Endocannabinoids and N-acylethanolamines in venous plasma of pregnant sheep

Pregnant ewes kept at low altitude provided venous plasma as normoxic controls in a sheep model of chronic gestational hypoxia. The targeted panel covered monoacylglycerols including 2-arachidonoylglycerol, N-acylethanolamines including anandamide, and N-acylglycines, all fatty-acid-derived signalling lipids.

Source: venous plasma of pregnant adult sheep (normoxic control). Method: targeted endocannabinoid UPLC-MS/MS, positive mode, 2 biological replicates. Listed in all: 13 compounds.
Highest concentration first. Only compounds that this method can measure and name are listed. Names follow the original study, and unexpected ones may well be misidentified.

{"rank": 1, "name": "NAE 18:0"}
{"rank": 2, "name": "MG 18:1"}
{"rank": 3, "name": "MG 18:2"}
{"rank": 4, "name": "NAGly 18:1"}
{"rank": 5, "name": "MG 20:4"}
{"rank": 6, "name": "NAE 18:1"}
{"rank": 7, "name": "NAE 18:2"}
{"rank": 8, "name": "NAGly 20:4"}
{"rank": 9, "name": "NAE 22:4"}
{"rank": 10, "name": "NAE 22:6"}
{"rank": 11, "name": "NAE 18:3"}
{"rank": 12, "name": "NAE 20:4"}
{"rank": 13, "name": "NAE 20:3"}

Stearoylethanolamide and oleoylglycerol (MG 18:1) lead the list, followed by phenylethylamine and the linoleoyl monoacylglycerol, whereas anandamide and the dihomo-gamma-linolenoyl ethanolamide (NAE 20:3) are among the least abundant.